DG 33:0

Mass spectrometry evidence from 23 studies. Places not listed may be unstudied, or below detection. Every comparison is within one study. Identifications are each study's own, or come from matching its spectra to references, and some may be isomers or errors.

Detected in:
blood plasma (Homo sapiens) | 2 studies
blood serum (Homo sapiens) | 2 studies
Huh-7 Lok cells (Homo sapiens) | 2 studies
sciatic nerve (Mus musculus) | 2 studies
Huh7 cells (Homo sapiens) | 1 study
subcutaneous adipose tissue (Homo sapiens) | 1 study
GSC 8-11 cells (Homo sapiens) | 1 study
skeletal muscle (Homo sapiens) | 1 study
muscle (Homo sapiens) | 1 study
liver (Homo sapiens) | 1 study
jejunum lumen (Homo sapiens) | 1 study
prostate (Homo sapiens) | 1 study
frontal cortex (Homo sapiens) | 1 study
liver (Mus musculus) | 1 study
dorsal root ganglion (Mus musculus) | 1 study
blood plasma (Mus musculus) | 1 study
macrophages (Mus musculus) | 1 study
skeletal muscle (Mus musculus) | 1 study
epididymal adipose tissue (Mus musculus) | 1 study
inguinal adipose tissue (Mus musculus) | 1 study
perigonadal adipose tissue (Mus musculus) | 1 study
blood plasma (Rattus norvegicus) | 1 study
supraspinatus muscle (Rattus norvegicus) | 1 study
distal colon (Rattus norvegicus) | 1 study
colon (Rattus norvegicus) | 1 study
intestinal neoplasm (Rattus norvegicus) | 1 study

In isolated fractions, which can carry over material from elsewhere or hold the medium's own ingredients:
frontal cortex, extracellular vesicles (Homo sapiens) | 1 study

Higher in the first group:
db/db diabetic vs db/m control — sciatic nerve of mice — 2.4x (n=10)

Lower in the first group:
10 days after rotator cuff tear vs before tear — left supraspinatus muscle of rats — 2.5x (n=5)
30 days after rotator cuff tear vs before tear — left supraspinatus muscle of rats — 1.9x (n=5)